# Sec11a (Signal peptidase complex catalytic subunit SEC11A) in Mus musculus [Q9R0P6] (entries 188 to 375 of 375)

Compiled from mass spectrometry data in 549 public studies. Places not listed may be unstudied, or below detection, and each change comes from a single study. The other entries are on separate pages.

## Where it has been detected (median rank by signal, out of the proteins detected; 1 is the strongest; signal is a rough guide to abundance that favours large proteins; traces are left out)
* muscle stem cells	rank 2200 of 5900 (2 studies, 1800 to 2600)
* skeletal muscle fibers	rank 1200 of 1800 (1 study)
* dorsal root ganglion macrophages	rank 1300 of 1900 (1 study)
* EpH4 cells	rank 1200 of 1800 (1 study)
* Ba/F3 cells	rank 2100 of 5300 (2 studies, 1800 to 2500)
* right ventricle	rank 2000 of 4800 (2 studies, 1200 to 2800)
* blastocyst	rank 2000 of 4400 (3 studies, 1200 to 2800)
* mixed forebrain culture	rank 1700 of 3300 (1 study)
* peritoneal mast cells	rank 2000 of 4700 (1 study)
* GT1-7 cells	rank 1800 of 3700 (1 study)
* RAW264.7 cells (Mus musculus with Streptococcus suis)	rank 1600 of 2800 (1 study)
* lens fiber cells	rank 1400 of 2400 (1 study)
* cortical neurons	rank 2200 of 5500 (7 studies, 720 to 4500)
* head	rank 2300 of 5800 (1 study)
* pulmonary artery smooth muscle cells	rank 1400 of 2200 (1 study)
* AML cells	rank 2200 of 5600 (1 study)
* pre-B cells	rank 1700 of 3100 (1 study)
* quadriceps muscle	rank 2000 of 4200 (2 studies, 1900 to 2000)
* lineage-negative bone marrow cells	rank 1900 of 4000 (1 study)
* neocortex	rank 2200 of 5100 (1 study)
* late 2-cell embryo	rank 2200 of 5200 (2 studies, 2000 to 2400)
* embryo	rank 2300 of 5400 (2 studies, 1500 to 3000)
* right atrium	rank 2300 of 5500 (2 studies, 1100 to 3500)
* spinal cord stem cell cultures	rank 2200 of 4900 (1 study)
* hypothalamus	rank 2600 of 6700 (4 studies, 2000 to 3900)
* gastrocnemius muscle	rank 2000 of 4100 (3 studies, 560 to 2100)
* lung neutrophils	rank 2000 of 4000 (2 studies, 1600 to 2400)
* kidney tubules	rank 2500 of 6100 (2 studies, 2300 to 2600)
* heart	rank 2200 of 4900 (12 studies, middle half 1900 to 2700)
* astrocytes	rank 2700 of 6800 (2 studies, 2300 to 3000)
* lens	rank 1800 of 3100 (2 studies, 1600 to 2000)
* MH22a cells	rank 2600 of 6300 (1 study)
* peritoneal exudate cells	rank 2200 of 4700 (1 study)
* CLU177 cells	rank 2100 of 4100 (1 study)
* osteoclasts	rank 1900 of 3400 (1 study)
* 3T3-L1 adipocytes	rank 1800 of 3000 (1 study)
* mast cells	rank 2700 of 6600 (1 study)
* forepaw	rank 2000 of 3500 (1 study)
* LM3 cells	rank 2500 of 5800 (1 study)
* cancer-associated fibroblasts	rank 2500 of 5500 (1 study)
* lung fibroblasts	rank 2800 of 7100 (1 study)
* left ventricle	rank 2300 of 4800 (3 studies, 1300 to 2700)
* gastruloids	rank 2400 of 5000 (1 study)
* left atrium	rank 2500 of 5300 (2 studies, 1200 to 3800)
* MutuDC cells	rank 2700 of 6400 (1 study)
* hippocampus	rank 2800 of 6600 (11 studies, middle half 2500 to 3200)
* spinal cord	rank 2500 of 5300 (2 studies, 2100 to 3000)
* bone marrow monocytes	rank 2300 of 4100 (1 study)
* forebrain	rank 3100 of 7600 (1 study)
* lung adenocarcinoma cells	rank 2700 of 5500 (1 study)
* B16 cells	rank 2700 of 5600 (1 study)
* cerebellum	rank 3000 of 6600 (5 studies, 1800 to 3900)
* Th2 cells	rank 3100 of 7200 (2 studies, 2500 to 3800)
* colon epithelium (Mus musculus with Citrobacter rodentium)	rank 2900 of 6300 (1 study)
* brain	rank 3000 of 6700 (18 studies, middle half 2400 to 4100)
* cortical GFP-negative cells	rank 2300 of 3900 (2 studies, 2000 to 2700)
* cerebral cortex	rank 3000 of 6600 (5 studies, 890 to 3700)
* cortical thymic epithelial cells	rank 2100 of 2900 (1 study)
* LLC cells	rank 2800 of 5500 (1 study)
* cortico-hippocampal neurons	rank 2400 of 3800 (1 study)
* activated splenocytes	rank 2700 of 5000 (1 study)
* heart left ventricle	rank 2800 of 5100 (1 study)
* colon epithelial cells	rank 2700 of 4700 (5 studies, 1000 to 5400)
* cecum	rank 2600 of 4200 (1 study)
* blood progenitor cells	rank 3700 of 8300 (1 study)
* Pfa1 cells	rank 2600 of 4100 (1 study)
* cultured hippocampal neurons	rank 2700 of 4400 (1 study)
* lymph node T cells	rank 3400 of 7000 (1 study)
* glomeruli	rank 4100 of 9700 (1 study)
* cardiomyocytes	rank 2600 of 3900 (2 studies, 1100 to 4100)
* mIMCD-3 cells	rank 3000 of 5100 (2 studies, 2700 to 3200)
* circle of Willis	rank 2600 of 4000 (1 study)
* dentate gyrus granule cell layer	rank 2600 of 3700 (1 study)
* hippocampal CA pyramidal cell layer	rank 2600 of 3800 (1 study)
* brainstem	rank 3000 of 5000 (2 studies, 2000 to 4000)
* cortical neurons (Mus musculus with West Nile virus)	rank 3000 of 4800 (1 study)
* preMegE bone marrow progenitors	rank 2800 of 4200 (1 study)
* thalamus	rank 4100 of 8800 (1 study)
* diaphragm	rank 3700 of 6100 (1 study)
* pancreatic cancer organoids	rank 3600 of 5100 (1 study)
* CGR8 cells	rank 4000 of 6000 (1 study)
* embryo head	rank 4500 of 7400 (1 study)
* hippocampal graft (Homo sapiens with Mus musculus)	rank 4600 of 7600 (1 study)
* striatum	rank 5100 of 8300 (2 studies, 5000 to 5200)

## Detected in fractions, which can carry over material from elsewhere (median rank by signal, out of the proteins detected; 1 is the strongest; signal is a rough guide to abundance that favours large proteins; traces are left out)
* T-cell blasts, exosomes	rank 56 of 3100 (1 study)
* bone marrow, membranes	rank 220 of 8500 (1 study)
* mesothelial cells, membranes	rank 360 of 6000 (1 study)
* T-cell blasts, T-cell immunological synaptosomes	rank 300 of 3300 (1 study)
* B16-F10 cells, protein aggregates	rank 200 of 1400 (1 study)
* small intestinal epithelial cells, membranes	rank 520 of 6400 (1 study)
* adipocytes, extracellular vesicles	rank 290 of 1800 (1 study)
* lung, extracellular vesicles	rank 380 of 2600 (1 study)
* tail tendon, soluble fraction	rank 440 of 2600 (1 study)
* liver, mitochondria	rank 480 of 2700 (1 study)
* pancreas, extracellular matrix-enriched fraction	rank 330 of 1200 (1 study)
* lung, nuclear extract	rank 820 of 7400 (1 study)
* hepatic stellate cells, membranes	rank 610 of 3900 (1 study)
* C2C12 cells, nucleus	rank 800 of 5800 (1 study)
* liver, membranes	rank 420 of 1600 (1 study)
* C2C12 cells, cytoplasm	rank 890 of 6900 (1 study)
* liver, nuclear extract	rank 870 of 6500 (1 study)
* neocortex, polysomes	rank 520 of 2000 (1 study)
* stem cells, chromatin	rank 800 of 4300 (1 study)
* kidney, nuclear extract	rank 1000 of 7200 (1 study)
* lung, integral membranes	rank 600 of 2200 (1 study)
* GT1-7 cells, light organelle pellet	rank 790 of 3500 (1 study)
* brain microvessels, microvascular fragments	rank 1300 of 9100 (1 study)
* J774 macrophages, light membranes	rank 750 of 3100 (1 study)
* embryonic stem cells, nucleus	rank 1200 of 6700 (1 study)
* brown adipocytes, mitochondria	rank 950 of 3200 (1 study)
* liver, cytoplasm	rank 1500 of 6600 (1 study)
* gonadal white adipocytes, culture medium	rank 2000 of 6900 (1 study)

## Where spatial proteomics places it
* endoplasmic reticulum and golgi apparatus	E14TG2a cells
* endoplasmic reticulum	cortical neurons

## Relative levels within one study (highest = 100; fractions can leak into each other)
* liver 100, kidney 37, brain 18
* intestinal crypt (Paneth cell-enriched) 100, intestinal villus 37, intestinal smooth muscle 22
* spleen 100, lung 74, kidney 64, thymus 30
* late 1-cell embryo 100, MII oocytes 99, late 2-cell embryo 81, blastocyst 80, down to morula 44
* cultured microglia 100, microglia 38, BV-2 cells 28
* liver 100, kidney 50, brain 24
* stomach 100, liver 78, spleen 70, gonadal adipose tissue 70, down to skeletal muscle 14
* fractions of neural stem cells: nucleus 100, whole 96, cytosol 19
* fractions of 4T1 cells: motile vesicles 100, 2800 g pellet 83, blebbisomes 61, large extracellular vesicles 20, down to small extracellular vesicles 4

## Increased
* Compound 27 Elovl1 inhibitor (5 days) vs vehicle, in cytoplasmic fraction of bone marrow cells from INR leukemic mice co-cultured with bone marrow endothelial cells: 1.7-fold (n=3)
* CD3/CD28 activation for 24 h vs non-stimulated, empty vector, in primary CD4+ T cells from mice transduced with an empty vector: 1.5-fold (n=4)
* CYLD-deficient vs wild-type, day 3 of reprogramming, in mouse embryonic fibroblasts and early iPSC colonies during reprogramming with Yamanaka factors: 2-fold (n=3)
* CYLD-deficient vs wild-type, day 4 of reprogramming, in mouse embryonic fibroblasts and early iPSC colonies during reprogramming with Yamanaka factors: 1.7-fold (n=3)
* 48 h vs 0 h, in mouse embryonic stem cell-derived gastruloids: 1.5-fold (n=3)
* 72 h vs 0 h, in mouse embryonic stem cell-derived gastruloids: 1.6-fold (n=3)
* 96 h vs 0 h, in mouse embryonic stem cell-derived gastruloids: 2.1-fold (n=3)
* 120 h vs 0 h, in mouse embryonic stem cell-derived gastruloids: 2-fold (n=3)
* day 4 neutrophils vs day 0 progenitors, control cells, in neutrophils differentiated from mouse Hoxb8 cells for 4 days vs mouse Hoxb8 cell-derived progenitors, before differentiation: 1.7-fold (n=3)
* unilateral ureteral obstruction vs sham operation, in kidney of adult mice: 2-fold (n=5)
* liver-specific Uox knockout vs control, in kidney of mice with hepatocyte-specific Uox deletion and control mice: 1.6-fold (n=6)
* AML1-ETO-driven vs MLL-AF9-driven leukemia, in leukemia stem cell-enriched GFP+Kit+ bone marrow cells from mice transplanted with LSK cells transduced with an oncogene: 1.7-fold (n=4)
* DEN-induced tumor vs saline-treated liver, in mitochondria isolated from liver of adult C3H/HeJ mice: 3-fold (n=8)
* DEN-induced tumor vs nontumor tissue of DEN-treated mice, in mitochondria isolated from liver of adult C3H/HeJ mice: 2.2-fold (n=9)
* poly(I:C) (10 µg/ml, 24 h) vs untrained, in macrophages differentiated in culture from mouse Hoxb8 progenitors with M-CSF: 1.7-fold (n=4)
* IgE and IL-33 vs untreated, in cultured primary mouse mast cells: 1.6-fold (n=4)
* IgE, IL-4 and IL-33 vs untreated, in cultured primary mouse mast cells: 2.2-fold (n=4)
* day 21 vs day 7 of osteogenic differentiation, in matrix vesicles isolated from extracellular matrix of MC3T3-E1 mouse osteoblast cultures: 2.4-fold (n=3)
* osmotic stress (sucrose 450 mosm/L, 24 h) vs control medium, both mock transfected, in mouse embryonic fibroblast (MEF) cells: 1.5-fold (n=5)
* beta-cell Atg7 knockout vs littermate control, in islets of Langerhans from young adult mice: 1.6-fold (n=3)
* homozygous R349P desmin knock-in vs wild type, type I fibers, in laser-microdissected type I fibers of soleus and tibialis anterior muscle from mice: 2.8-fold (n=3)
* zygotene vs leptotene spermatocytes, in sorted male germ cells from mouse testis: 1.5-fold (n=3)
* 4 weeks vs 1 week of age, in spleen of C57BL/6J mice: 1.6-fold (n=10)

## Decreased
* 8-cell embryo vs 4-cell embryo, in mouse oocytes and preimplantation embryos: 1.5-fold (n=3)
* anti-CD40 + IL-4 (40 h) vs naive, in B cells purified from lymph nodes of adult C57BL/6 mice: 2.1-fold (n=3)
* anti-IgM (40 h) vs naive, in B cells purified from lymph nodes of adult C57BL/6 mice: 1.7-fold (n=3)
* anti-IgM + anti-CD40 (40 h) vs naive, in B cells purified from lymph nodes of adult C57BL/6 mice: 1.8-fold (n=3)
* anti-IgM + anti-CD40 + IL-4 (40 h) vs naive, in B cells purified from lymph nodes of adult C57BL/6 mice: 1.9-fold (n=3)
* anti-IgM + IL-4 (40 h) vs naive, in B cells purified from lymph nodes of adult C57BL/6 mice: 2.1-fold (n=3)
* 4 weeks vs 1 week of age, in brain of C57BL/6J mice: 2.1-fold (n=9)
* FOXK1 overexpression vs empty vector, both activated with CD3/CD28 for 48 h, in primary CD4+ T cells from mice transduced with a Foxk1 vector vs primary CD4+ T cells from mice transduced with an empty vector: 1.5-fold (n=4)
* Tmed10 knockout vs non-targeting control sgRNA, in anti-CD3-activated CD8 T cells from spleens of OT-I/Cas9 mice, expanded in culture: 1.8-fold (n=6)
* CD3/CD28 stimulation for 48 h vs not stimulated, Foxk1 knockout, in CD8+ T cells from wild-type mice: 1.5-fold (n=4)
* DSS colitis day 10 vs healthy, in decellularized extracellular matrix of colon from mice: 2-fold (n=5)
* Clpp knockout plus Lonp1 knockdown vs control, in immortalized mouse embryonic fibroblasts: 1.8-fold (n=3)
* serum/LIF steady state vs 2iL ground state, in mouse E14Tg2a embryonic stem cells: 1.5-fold (n=3)
* epiblast-like stem cells (72 h) vs 2iL ground state, in mouse E14Tg2a embryonic stem cells: 1.9-fold (n=3)
* 2iL to serum/LIF for 1 day vs 2iL, in mouse E14Tg2a embryonic stem cells: 1.9-fold (n=3)
* 2iL to serum/LIF for 3 days vs 2iL, in mouse E14Tg2a embryonic stem cells: 2.1-fold (n=3)
* 2iL to serum/LIF for 7 days vs 2iL, in mouse E14Tg2a embryonic stem cells: 1.7-fold (n=3)
* long-acting glucagon analogue vs vehicle, wild type on high-fat diet, in liver of mice: 1.5-fold (n=4)
* 24 h activation with anti-CD3/CD28 vs resting, young mice, in naive CD4+ T cells purified from spleens of mice: 1.7-fold (n=3)
* day 3 vs day 1 after plating, wild-type Erk1, in NIH3T3 mouse fibroblast stable clones expressing human Erk1: 1.7-fold (n=3)

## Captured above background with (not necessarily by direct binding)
* CD5-OST pull-down vs wild-type control pull-down, anti-CD3 and anti-CD4 stimulation for 120 s, in Strep-Tactin pull-downs from short-term expanded primary CD4+ T cells of mice: 2.9-fold (n=3)
* B2 SINE 5' fragment RNA pull-down vs biotin-only pull-down, in sciatic nerve axoplasm of mice, pulled down with biotinylated RNA: 3.5-fold (n=3)
* B2 SINE 3' fragment RNA pull-down vs biotin-only pull-down, in sciatic nerve axoplasm of mice, pulled down with biotinylated RNA: 3.2-fold (n=3)

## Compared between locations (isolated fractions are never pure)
* MoVes vs small EVs, in extracellular vesicles from mouse 4T1 breast cancer cells: 30-fold higher (n=3)
* MoVes vs large EVs, in extracellular vesicles from mouse 4T1 breast cancer cells: 4.2-fold higher (n=3)
* brain capillary fraction vs whole brain lysate, in Mus musculus: 4-fold higher (n=4)
* isolated brain endothelial cells vs full brain tissue, in Mus musculus: 35-fold higher (n=4)
* BFP-positive vs reporter-negative cells, in FACS-sorted cells from mouse embryonic stem cell-derived gastruloids: 1.9-fold lower (n=3)
* crypt region (Paneth cell-enriched) vs villi, in laser-capture microdissected regions of mouse small intestine: 2.3-fold higher (n=3)
* crypt region (Paneth cell-enriched) vs smooth muscle, in laser-capture microdissected regions of mouse small intestine: 4.6-fold higher (n=3)
* kidney vs brain, in Mus musculus: 2.1-fold higher (n=2)
* kidney vs liver, ZT7, in Mus musculus nuclear extract: 2.8-fold lower (n=3)
* liver vs brain, in Mus musculus: 5.5-fold higher (n=2)
* liver vs brain, in Mus musculus: 4.2-fold higher (n=2)
* lung vs liver, in Mus musculus membranes: 4.9-fold higher (n=3)
* mesangial cells vs endothelial cells, in Mus musculus: 1.7-fold higher (n=5)
* nucleus vs cytosol, in mouse neural stem cells: 4.7-fold higher (n=4)
* TIS vs parental cell lysate, in Mus musculus T-cell blasts: 5.6-fold higher (n=3)
* exosomes vs parental cell lysate, in Mus musculus T-cell blasts: 69-fold higher (n=3)
* TIS vs parental cell lysate, in Mus musculus T-cell blasts: 8.8-fold higher (n=3)
* exosomes vs parental cell lysate, in Mus musculus T-cell blasts: 11-fold higher (n=3)
* thymus vs spleen, in Mus musculus: 3.8-fold lower (n=3)